Title: Zea mays ZEAMMB73_Zm00001d028692 Glutathione S-transferase L2 chloroplastic

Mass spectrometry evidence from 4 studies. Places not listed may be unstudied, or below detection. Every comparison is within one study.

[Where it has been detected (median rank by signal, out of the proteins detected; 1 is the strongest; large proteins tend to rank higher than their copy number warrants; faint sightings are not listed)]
leaf (Zea mays with Bipolaris maydis)  rank 260 of 680 (1 study)
leaf  rank 660 of 1700 (1 study)

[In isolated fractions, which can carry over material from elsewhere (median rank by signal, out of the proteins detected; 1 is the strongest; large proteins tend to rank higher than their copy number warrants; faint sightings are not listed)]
leaf, depleted of abundant proteins  rank 190 of 2100 (1 study)
root, soluble fraction  rank 340 of 1100 (1 study)

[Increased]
water stress vs well-watered, in leaves of drought-sensitive popcorn inbred line L61 (Zea mays var. everta): 1.9-fold (n=3)
drought (10 days) vs well-watered, in inbred B73, in RuBisCO-depleted leaf extracts of maize inbred B73: 5.9-fold (n=3)